# Homo sapiens ALOX12B (Arachidonate 12-lipoxygenase, 12R-type)

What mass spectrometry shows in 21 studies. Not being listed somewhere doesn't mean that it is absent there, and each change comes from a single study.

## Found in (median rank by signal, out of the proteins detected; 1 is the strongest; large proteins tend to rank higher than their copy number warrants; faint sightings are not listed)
* epidermis	#230 of 820 (4 studies, 100 to 1100)
* stratum corneum	#570 of 3500 (1 study)
* skin dermal-epidermal junction	#390 of 920 (1 study)
* organotypic epidermis	#1200 of 6700 (1 study)
* skin	#1000 of 3700 (7 studies, 47 to 2800)
* sweat	#570 of 920 (2 studies, 560 to 590)
* skin organoid epidermis	#2900 of 7100 (1 study)
* melanoma	#2900 of 6100 (2 studies, 2000 to 3700)
* tonsil	#2600 of 5000 (1 study)
* epidermis of skin equivalent	#2300 of 3700 (1 study)
* head and neck squamous cell carcinoma tumor	#6100 of 9200 (1 study)

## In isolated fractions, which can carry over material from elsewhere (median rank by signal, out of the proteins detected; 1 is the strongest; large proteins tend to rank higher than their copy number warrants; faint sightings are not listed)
* skin, amyloid fibril extract	#200 of 1900 (1 study)

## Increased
* skin tape strips from adults with moderate-to-severe atopic dermatitis, abrocitinib arm; abrocitinib 4 weeks vs before treatment, lesional skin: 2.4× (n=11)